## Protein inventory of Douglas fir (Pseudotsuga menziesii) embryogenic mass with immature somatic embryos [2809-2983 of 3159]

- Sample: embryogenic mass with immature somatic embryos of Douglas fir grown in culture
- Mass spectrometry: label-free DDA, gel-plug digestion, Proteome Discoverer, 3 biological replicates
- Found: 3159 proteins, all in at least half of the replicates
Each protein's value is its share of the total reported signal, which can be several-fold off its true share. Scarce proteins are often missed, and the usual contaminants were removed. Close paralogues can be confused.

{"id": "PSME_00034555-RA", "name": "U3 small nucleolar RNA-interacting protein 2-like", "amount (ppm)": 15, "detected in": "3/3"}
{"id": "PSME_00013623-RA", "name": "peroxidase 56-like, partial", "amount (ppm)": 15, "detected in": "2/3"}
{"id": "PSME_00046737-RA", "name": "aldehyde dehydrogenase family 2 member B7, mitochondrial-like", "amount (ppm)": 15, "detected in": "2/3"}
{"id": "PSME_00010733-RA", "name": "trans-cinnamate 4-monooxygenase", "amount (ppm)": 15, "detected in": "3/3"}
{"id": "PSME_00053828-RA", "name": "histone H1-like", "amount (ppm)": 15, "detected in": "3/3"}
{"id": "PSME_00052789-RA", "name": "(RS)-norcoclaurine 6-O-methyltransferase", "amount (ppm)": 15, "detected in": "3/3"}
{"id": "PSME_00039344-RA", "name": "UDP-glycosyltransferase 85A2-like", "amount (ppm)": 15, "detected in": "3/3"}
{"id": "PSME_00005341-RA", "name": "chaperone protein ClpB1", "amount (ppm)": 15, "detected in": "3/3"}
{"id": "PSME_00000878-RA", "name": "Uncharacterized protein isoform 2", "amount (ppm)": 15, "detected in": "3/3"}
{"id": "PSME_00000020-RA", "name": "NAD(P)-binding Rossmann-fold superfamily protein isoform 1", "amount (ppm)": 15, "detected in": "3/3"}
{"id": "PSME_00047800-RA", "name": "Nucleolar RNA-binding Nop10p family protein", "amount (ppm)": 15, "detected in": "3/3"}
{"id": "PSME_00020645-RA", "name": "protein TONNEAU 1a", "amount (ppm)": 15, "detected in": "3/3"}
{"id": "PSME_00026992-RA", "name": "TPR repeat protein", "amount (ppm)": 14, "detected in": "3/3"}
{"id": "PSME_00048886-RA", "name": "E3 ubiquitin ligase", "amount (ppm)": 14, "detected in": "2/3"}
{"id": "PSME_00007553-RA", "name": "GTP-binding protein YPTM2", "amount (ppm)": 14, "detected in": "3/3"}
{"id": "PSME_00013004-RA", "name": "", "amount (ppm)": 14, "detected in": "3/3"}
{"id": "PSME_00034966-RA", "name": "pheophorbide a oxygenase, chloroplastic-like", "amount (ppm)": 14, "detected in": "2/3"}
{"id": "PSME_00010392-RA", "name": "long chain acyl-CoA synthetase 6, peroxisomal-like", "amount (ppm)": 14, "detected in": "3/3"}
{"id": "PSME_00048731-RA", "name": "probable polyamine oxidase 5", "amount (ppm)": 14, "detected in": "3/3"}
{"id": "PSME_00050230-RA", "name": "Uncharacterized oxidoreductase", "amount (ppm)": 14, "detected in": "3/3"}
{"id": "PSME_00020135-RA", "name": "DNA gyrase subunit B, chloroplastic/mitochondrial-like", "amount (ppm)": 14, "detected in": "2/3"}
{"id": "PSME_00032714-RA", "name": "Fatty acid amide hydrolase", "amount (ppm)": 14, "detected in": "3/3"}
{"id": "PSME_00014859-RA", "name": "gamma-glutamyltranspeptidase 3 isoform X2", "amount (ppm)": 14, "detected in": "2/3"}
{"id": "PSME_00036627-RA", "name": "transcription elongation factor s-II, putative", "amount (ppm)": 14, "detected in": "3/3"}
{"id": "PSME_00024781-RA", "name": "15-cis-phytoene desaturase, chloroplastic/chromoplastic-like", "amount (ppm)": 14, "detected in": "3/3"}
{"id": "PSME_00014760-RA", "name": "pumilio homolog 2-like", "amount (ppm)": 14, "detected in": "3/3"}
{"id": "PSME_00007384-RA", "name": "dihydroflavonol-4-reductase-like", "amount (ppm)": 14, "detected in": "3/3"}
{"id": "PSME_00026337-RA", "name": "protein IQ-DOMAIN 31-like", "amount (ppm)": 14, "detected in": "3/3"}
{"id": "PSME_00023563-RA", "name": "Core-2/I-branching beta-1,6-N-acetylglucosaminyltransferase family protein", "amount (ppm)": 14, "detected in": "3/3"}
{"id": "PSME_00049325-RA", "name": "protein SRG1-like", "amount (ppm)": 14, "detected in": "3/3"}
{"id": "PSME_00016521-RA", "name": "electron transporter, putative", "amount (ppm)": 14, "detected in": "3/3"}
{"id": "PSME_00014592-RA", "name": "cytochrome P450 77A3", "amount (ppm)": 14, "detected in": "3/3"}
{"id": "PSME_00006131-RA", "name": "V(D)J recombination-activating protein 2 isoform 3", "amount (ppm)": 14, "detected in": "2/3"}
{"id": "PSME_00033245-RA", "name": "dihydroflavonol-4-reductase", "amount (ppm)": 14, "detected in": "3/3"}
{"id": "PSME_00028352-RA", "name": "seed biotin-containing protein SBP65", "amount (ppm)": 14, "detected in": "2/3"}
{"id": "PSME_00000790-RA", "name": "cullin-4", "amount (ppm)": 14, "detected in": "3/3"}
{"id": "PSME_00049307-RA", "name": "desumoylating isopeptidase 1", "amount (ppm)": 14, "detected in": "3/3"}
{"id": "PSME_00001643-RA", "name": "prosaposin-like isoform X1", "amount (ppm)": 14, "detected in": "3/3"}
{"id": "PSME_00032582-RA", "name": "long chain base biosynthesis protein 2a", "amount (ppm)": 14, "detected in": "2/3"}
{"id": "PSME_00026747-RA", "name": "Sucrose phosphate synthase 3F isoform 5", "amount (ppm)": 13, "detected in": "3/3"}
{"id": "PSME_00031056-RA", "name": "peroxidase 12-like", "amount (ppm)": 13, "detected in": "3/3"}
{"id": "PSME_00047660-RA", "name": "hyoscyamine 6-dioxygenase-like", "amount (ppm)": 13, "detected in": "3/3"}
{"id": "PSME_00024264-RA", "name": "1,4-alpha-glucan-branching enzyme 1, chloroplastic/amyloplastic-like isoform X1", "amount (ppm)": 13, "detected in": "3/3"}
{"id": "PSME_00049805-RA", "name": "", "amount (ppm)": 13, "detected in": "3/3"}
{"id": "PSME_00001635-RA", "name": "nucleolar GTP-binding protein, putative", "amount (ppm)": 13, "detected in": "3/3"}
{"id": "PSME_00013514-RA", "name": "zeatin O-glucosyltransferase-like", "amount (ppm)": 13, "detected in": "3/3"}
{"id": "PSME_00007733-RA", "name": "partner of Y14 and mago", "amount (ppm)": 13, "detected in": "3/3"}
{"id": "PSME_00024827-RA", "name": "stress-related protein-like", "amount (ppm)": 13, "detected in": "3/3"}
{"id": "PSME_00031251-RA", "name": "hypersensitive-induced response protein 1", "amount (ppm)": 13, "detected in": "3/3"}
{"id": "PSME_00008869-RA", "name": "linoleate 9S-lipoxygenase 5, chloroplastic-like", "amount (ppm)": 13, "detected in": "3/3"}
{"id": "PSME_00053936-RA", "name": "not_annotated", "amount (ppm)": 13, "detected in": "3/3"}
{"id": "PSME_00040603-RA", "name": "short-chain dehydrogenase reductase 2a-like", "amount (ppm)": 13, "detected in": "3/3"}
{"id": "PSME_00051954-RA", "name": "galactose oxidase-like", "amount (ppm)": 13, "detected in": "3/3"}
{"id": "PSME_00052854-RA", "name": "elongation factor Tu, chloroplastic-like", "amount (ppm)": 13, "detected in": "2/3"}
{"id": "PSME_00026943-RA", "name": "late embryogenesis abundant protein D-34-like", "amount (ppm)": 13, "detected in": "3/3"}
{"id": "PSME_00040503-RA", "name": "mitochondrial import inner membrane translocase subunit tim54 isoform X2", "amount (ppm)": 13, "detected in": "3/3"}
{"id": "PSME_00008876-RA", "name": "(R,S)-reticuline 7-O-methyltransferase", "amount (ppm)": 13, "detected in": "2/3"}
{"id": "PSME_00029710-RA", "name": "translocon at the outer membrane of chloroplasts 64", "amount (ppm)": 13, "detected in": "3/3"}
{"id": "PSME_00047559-RA", "name": "cationic peroxidase 1-like", "amount (ppm)": 13, "detected in": "3/3"}
{"id": "PSME_00007937-RA", "name": "peptidase, putative", "amount (ppm)": 13, "detected in": "3/3"}
{"id": "PSME_00010686-RA", "name": "serine/threonine-protein phosphatase PP1", "amount (ppm)": 13, "detected in": "3/3"}
{"id": "PSME_00026913-RA", "name": "Cultured cell, putative isoform 1", "amount (ppm)": 13, "detected in": "3/3"}
{"id": "PSME_00017414-RA", "name": "peroxidase 41-like", "amount (ppm)": 13, "detected in": "3/3"}
{"id": "PSME_00001428-RA", "name": "short-chain type dehydrogenase/reductase", "amount (ppm)": 13, "detected in": "2/3"}
{"id": "PSME_00015956-RA", "name": "photosystem II stability/assembly factor HCF136, chloroplastic-like isoform X1", "amount (ppm)": 13, "detected in": "3/3"}
{"id": "PSME_00041186-RA", "name": "protein HOTHEAD-like isoform X1", "amount (ppm)": 12, "detected in": "3/3"}
{"id": "PSME_00003901-RA", "name": "symplekin-like isoform X3", "amount (ppm)": 12, "detected in": "3/3"}
{"id": "PSME_00047839-RA", "name": "uninformative", "amount (ppm)": 12, "detected in": "2/3"}
{"id": "PSME_00036140-RA", "name": "pheophorbide a oxygenase, chloroplastic", "amount (ppm)": 12, "detected in": "3/3"}
{"id": "PSME_00004953-RA", "name": "Cytochrome P450 76C4", "amount (ppm)": 12, "detected in": "3/3"}
{"id": "PSME_00022106-RA", "name": "translationally-controlled tumor protein homolog", "amount (ppm)": 12, "detected in": "3/3"}
{"id": "PSME_00019120-RA", "name": "BSD domain containing protein", "amount (ppm)": 12, "detected in": "3/3"}
{"id": "PSME_00014467-RA", "name": "protein CYPRO4", "amount (ppm)": 12, "detected in": "2/3"}
{"id": "PSME_00002333-RA", "name": "probable carboxylesterase 15", "amount (ppm)": 12, "detected in": "2/3"}
{"id": "PSME_00006970-RA", "name": "eukaryotic peptide chain release factor subunit 1-3", "amount (ppm)": 12, "detected in": "3/3"}
{"id": "PSME_00002360-RA", "name": "lactoylglutathione lyase", "amount (ppm)": 12, "detected in": "2/3"}
{"id": "PSME_00010397-RA", "name": "peptidyl-prolyl cis-trans isomerase FKBP20-1", "amount (ppm)": 12, "detected in": "3/3"}
{"id": "PSME_00039816-RA", "name": "DNA-binding protein DDB_G0278111-like isoform X2", "amount (ppm)": 12, "detected in": "3/3"}
{"id": "PSME_00014839-RA", "name": "ribonuclease P protein subunit p25-like protein isoform X4", "amount (ppm)": 12, "detected in": "3/3"}
{"id": "PSME_00004525-RA", "name": "LOW QUALITY PROTEIN: protein FAM184A", "amount (ppm)": 12, "detected in": "3/3"}
{"id": "PSME_00025231-RA", "name": "actin", "amount (ppm)": 12, "detected in": "2/3"}
{"id": "PSME_00054912-RA", "name": "probable receptor protein kinase TMK1", "amount (ppm)": 12, "detected in": "3/3"}
{"id": "PSME_00045762-RA", "name": "dr1-associated corepressor isoform X2", "amount (ppm)": 12, "detected in": "3/3"}
{"id": "PSME_00034623-RA", "name": "desiccation-related protein clone PCC6-19-like", "amount (ppm)": 12, "detected in": "3/3"}
{"id": "PSME_00039681-RA", "name": "Nucleotide-diphospho-sugar transferase family protein", "amount (ppm)": 12, "detected in": "3/3"}
{"id": "PSME_00022513-RA", "name": "pectinesterase", "amount (ppm)": 12, "detected in": "2/3"}
{"id": "PSME_00053296-RA", "name": "WD repeat-containing protein 82", "amount (ppm)": 12, "detected in": "3/3"}
{"id": "PSME_00044352-RA", "name": "dehydrin Rab18-like", "amount (ppm)": 12, "detected in": "3/3"}
{"id": "PSME_00018133-RA", "name": "phosphatidate phosphatase LPIN2-like", "amount (ppm)": 12, "detected in": "3/3"}
{"id": "PSME_00034882-RA", "name": "omega-hydroxypalmitate O-feruloyl transferase-like", "amount (ppm)": 12, "detected in": "3/3"}
{"id": "PSME_00003765-RA", "name": "U-box domain-containing protein 4", "amount (ppm)": 12, "detected in": "3/3"}
{"id": "PSME_00031000-RA", "name": "chalcone synthase 1", "amount (ppm)": 12, "detected in": "3/3"}
{"id": "PSME_00036723-RA", "name": "peroxidase 57-like", "amount (ppm)": 12, "detected in": "3/3"}
{"id": "PSME_00045480-RA", "name": "mannose-1-phosphate guanylyltransferase 1-like isoform X1", "amount (ppm)": 12, "detected in": "3/3"}
{"id": "PSME_00018736-RA", "name": "peroxisomal (S)-2-hydroxy-acid oxidase GLO1-like", "amount (ppm)": 12, "detected in": "3/3"}
{"id": "PSME_00035259-RA", "name": "short-chain dehydrogenase reductase 2a-like", "amount (ppm)": 12, "detected in": "3/3"}
{"id": "PSME_00044349-RA", "name": "palmitoyl-acyl carrier protein thioesterase, chloroplastic", "amount (ppm)": 12, "detected in": "3/3"}
{"id": "PSME_00024375-RA", "name": "probable glutamate carboxypeptidase 2", "amount (ppm)": 12, "detected in": "3/3"}
{"id": "PSME_00041357-RA", "name": "Histone superfamily protein", "amount (ppm)": 12, "detected in": "2/3"}
{"id": "PSME_00015702-RA", "name": "probable trans-2-enoyl-CoA reductase, mitochondrial", "amount (ppm)": 12, "detected in": "3/3"}
{"id": "PSME_00047795-RA", "name": "protein HOTHEAD-like isoform X1", "amount (ppm)": 11, "detected in": "2/3"}
{"id": "PSME_00019978-RA", "name": "glutathione S-transferase U17-like", "amount (ppm)": 11, "detected in": "2/3"}
{"id": "PSME_00002673-RA", "name": "sister chromatid cohesion 1 protein 4", "amount (ppm)": 11, "detected in": "2/3"}
{"id": "PSME_00046409-RA", "name": "thioredoxin-like 2, chloroplastic", "amount (ppm)": 11, "detected in": "3/3"}
{"id": "PSME_00044099-RA", "name": "RNA-binding protein PNO1", "amount (ppm)": 11, "detected in": "3/3"}
{"id": "PSME_00025915-RA", "name": "succinate dehydrogenase subunit 5, mitochondrial", "amount (ppm)": 11, "detected in": "3/3"}
{"id": "PSME_00040602-RA", "name": "short-chain dehydrogenase reductase 2a-like isoform 1", "amount (ppm)": 11, "detected in": "2/3"}
{"id": "PSME_00045241-RA", "name": "", "amount (ppm)": 11, "detected in": "2/3"}
{"id": "PSME_00032518-RA", "name": "thaumatin-like protein 1", "amount (ppm)": 11, "detected in": "2/3"}
{"id": "PSME_00016217-RA", "name": "putative nuclear matrix constituent protein 1-like protein isoform X2", "amount (ppm)": 11, "detected in": "3/3"}
{"id": "PSME_00047735-RA", "name": "ribulose bisphosphate carboxylase/oxygenase activase, chloroplastic isoform X1", "amount (ppm)": 11, "detected in": "2/3"}
{"id": "PSME_00029325-RA", "name": "strictosidine synthase 1-like", "amount (ppm)": 11, "detected in": "2/3"}
{"id": "PSME_00043045-RA", "name": "12-oxophytodienoate reductase 2-like isoform X1", "amount (ppm)": 11, "detected in": "3/3"}
{"id": "PSME_00043968-RA", "name": "pectinesterase", "amount (ppm)": 11, "detected in": "3/3"}
{"id": "PSME_00001632-RA", "name": "exocyst complex component EXO70A1", "amount (ppm)": 11, "detected in": "3/3"}
{"id": "PSME_00032420-RA", "name": "pirin-like protein isoform X3", "amount (ppm)": 11, "detected in": "2/3"}
{"id": "PSME_00001221-RA", "name": "alcohol dehydrogenase-like 4-like", "amount (ppm)": 11, "detected in": "3/3"}
{"id": "PSME_00055005-RA", "name": "DNA-directed RNA polymerases IV and V subunit 2", "amount (ppm)": 11, "detected in": "2/3"}
{"id": "PSME_00037279-RA", "name": "GDSL esterase/lipase At1g71691-like", "amount (ppm)": 11, "detected in": "2/3"}
{"id": "PSME_00032897-RA", "name": "aldose 1-epimerase-like", "amount (ppm)": 11, "detected in": "3/3"}
{"id": "PSME_00014224-RA", "name": "probable carboxylesterase 15", "amount (ppm)": 11, "detected in": "2/3"}
{"id": "PSME_00000102-RA", "name": "psbP domain-containing protein 1, chloroplastic isoform X1", "amount (ppm)": 11, "detected in": "2/3"}
{"id": "PSME_00010666-RA", "name": "Nuclear transport factor 2 family protein, putative", "amount (ppm)": 11, "detected in": "3/3"}
{"id": "PSME_00010361-RA", "name": "alpha-glucan water dikinase, chloroplastic-like", "amount (ppm)": 11, "detected in": "3/3"}
{"id": "PSME_00040139-RA", "name": "SEC12-like protein 1", "amount (ppm)": 11, "detected in": "3/3"}
{"id": "PSME_00011848-RA", "name": "probable low-specificity L-threonine aldolase 1 isoform X1", "amount (ppm)": 10, "detected in": "3/3"}
{"id": "PSME_00023244-RA", "name": "short-chain dehydrogenase reductase 2a-like", "amount (ppm)": 10, "detected in": "2/3"}
{"id": "PSME_00050316-RA", "name": "flavonol synthase/flavanone 3-hydroxylase-like", "amount (ppm)": 10, "detected in": "2/3"}
{"id": "PSME_00023819-RA", "name": "glucan endo-1,3-beta-glucosidase GII-like", "amount (ppm)": 10, "detected in": "3/3"}
{"id": "PSME_00035579-RA", "name": "probable linoleate 9S-lipoxygenase 5", "amount (ppm)": 10, "detected in": "3/3"}
{"id": "PSME_00019903-RA", "name": "probable nucleoredoxin 1", "amount (ppm)": 10, "detected in": "2/3"}
{"id": "PSME_00030103-RA", "name": "naringenin,2-oxoglutarate 3-dioxygenase-like", "amount (ppm)": 10, "detected in": "2/3"}
{"id": "PSME_00005765-RA", "name": "putative chromatin-remodeling complex ATPase chain", "amount (ppm)": 10, "detected in": "3/3"}
{"id": "PSME_00011022-RA", "name": "NHP2-like protein 1 isoform X2", "amount (ppm)": 10, "detected in": "2/3"}
{"id": "PSME_00050387-RA", "name": "60S acidic ribosomal protein P2A-like", "amount (ppm)": 10, "detected in": "3/3"}
{"id": "PSME_00001208-RA", "name": "xyloglucan endotransglucosylase/hydrolase protein 9", "amount (ppm)": 10, "detected in": "3/3"}
{"id": "PSME_00041404-RA", "name": "shikimate O-hydroxycinnamoyltransferase-like", "amount (ppm)": 10, "detected in": "2/3"}
{"id": "PSME_00029466-RA", "name": "kaurene synthase", "amount (ppm)": 9.9, "detected in": "2/3"}
{"id": "PSME_00051095-RA", "name": "UDP-glucosyl transferase 73C3", "amount (ppm)": 9.9, "detected in": "3/3"}
{"id": "PSME_00007206-RA", "name": "protein BONZAI 1-like", "amount (ppm)": 9.9, "detected in": "3/3"}
{"id": "PSME_00005016-RA", "name": "pyruvate dehydrogenase (acetyl-transferring) kinase, mitochondrial", "amount (ppm)": 9.9, "detected in": "3/3"}
{"id": "PSME_00035361-RA", "name": "late embryogenesis abundant protein EMB564-like", "amount (ppm)": 9.8, "detected in": "2/3"}
{"id": "PSME_00032646-RA", "name": "serine/threonine-protein kinase 24 isoform X2", "amount (ppm)": 9.7, "detected in": "3/3"}
{"id": "PSME_00039263-RA", "name": "chalcone synthase 1", "amount (ppm)": 9.7, "detected in": "2/3"}
{"id": "PSME_00048638-RA", "name": "peroxidase 5-like", "amount (ppm)": 9.7, "detected in": "2/3"}
{"id": "PSME_00032697-RA", "name": "guanylate-binding protein 5", "amount (ppm)": 9.7, "detected in": "2/3"}
{"id": "PSME_00010794-RA", "name": "RING/U-box superfamily protein isoform 1", "amount (ppm)": 9.7, "detected in": "3/3"}
{"id": "PSME_00017619-RA", "name": "caffeic acid 3-O-methyltransferase-like", "amount (ppm)": 9.7, "detected in": "3/3"}
{"id": "PSME_00041329-RA", "name": "oxidoreductase", "amount (ppm)": 9.7, "detected in": "2/3"}
{"id": "PSME_00030829-RA", "name": "indole-3-acetic acid-amido synthetase GH3.6", "amount (ppm)": 9.6, "detected in": "3/3"}
{"id": "PSME_00028698-RA", "name": "psbP domain-containing protein 6, chloroplastic", "amount (ppm)": 9.5, "detected in": "2/3"}
{"id": "PSME_00005179-RA", "name": "beta-glucosidase 44-like", "amount (ppm)": 9.5, "detected in": "3/3"}
{"id": "PSME_00004761-RA", "name": "salicylate carboxymethyltransferase", "amount (ppm)": 9.5, "detected in": "3/3"}
{"id": "PSME_00055970-RA", "name": "beta-amylase 1, chloroplastic", "amount (ppm)": 9.5, "detected in": "3/3"}
{"id": "PSME_00043627-RA", "name": "hypersensitive-induced response protein 4", "amount (ppm)": 9.4, "detected in": "3/3"}
{"id": "PSME_00006022-RA", "name": "uncharacterized methyltransferase At2g41040, chloroplastic", "amount (ppm)": 9.4, "detected in": "2/3"}
{"id": "PSME_00034559-RA", "name": "ribosomal protein S8 (chloroplast)", "amount (ppm)": 9.4, "detected in": "2/3"}
{"id": "PSME_00010813-RA", "name": "patellin-3-like isoform X1", "amount (ppm)": 9.3, "detected in": "3/3"}
{"id": "PSME_00046256-RA", "name": "primary amine oxidase-like", "amount (ppm)": 9.3, "detected in": "2/3"}
{"id": "PSME_00008919-RA", "name": "uninformative", "amount (ppm)": 9.2, "detected in": "2/3"}
{"id": "PSME_00042516-RA", "name": "uninformative", "amount (ppm)": 9.2, "detected in": "3/3"}
{"id": "PSME_00040976-RA", "name": "Reticulata-related 1 isoform 1", "amount (ppm)": 9.1, "detected in": "2/3"}
{"id": "PSME_00054095-RA", "name": "phytoene dehydrogenase, chloroplastic/chromoplastic-like isoform X1", "amount (ppm)": 9.1, "detected in": "2/3"}
{"id": "PSME_00041032-RA", "name": "cell division protein FtsZ homolog 2-2, chloroplastic", "amount (ppm)": 9.1, "detected in": "3/3"}
{"id": "PSME_00040941-RA", "name": "endoglucanase 20 isoform X2", "amount (ppm)": 9.1, "detected in": "3/3"}
{"id": "PSME_00052240-RA", "name": "zeatin O-glucosyltransferase-like", "amount (ppm)": 9.1, "detected in": "3/3"}
{"id": "PSME_00000840-RA", "name": "threonine dehydratase biosynthetic, chloroplastic", "amount (ppm)": 9, "detected in": "2/3"}
{"id": "PSME_00024735-RA", "name": "UDP-arabinopyranose mutase 1", "amount (ppm)": 8.9, "detected in": "2/3"}
{"id": "PSME_00055631-RA", "name": "putative germin-like protein 2-1", "amount (ppm)": 8.9, "detected in": "2/3"}
{"id": "PSME_00011847-RA", "name": "Threonine aldolase 1 isoform 5", "amount (ppm)": 8.9, "detected in": "3/3"}
{"id": "PSME_00045097-RA", "name": "glucan endo-1,3-beta-glucosidase 3 isoform X2", "amount (ppm)": 8.8, "detected in": "3/3"}
{"id": "PSME_00000557-RA", "name": "vacuolar-processing enzyme", "amount (ppm)": 8.8, "detected in": "3/3"}
{"id": "PSME_00002343-RA", "name": "glycogen phosphorylase 1-like", "amount (ppm)": 8.7, "detected in": "3/3"}
{"id": "PSME_00009260-RA", "name": "", "amount (ppm)": 8.7, "detected in": "2/3"}
{"id": "PSME_00033199-RA", "name": "Peroxidase 12", "amount (ppm)": 8.7, "detected in": "2/3"}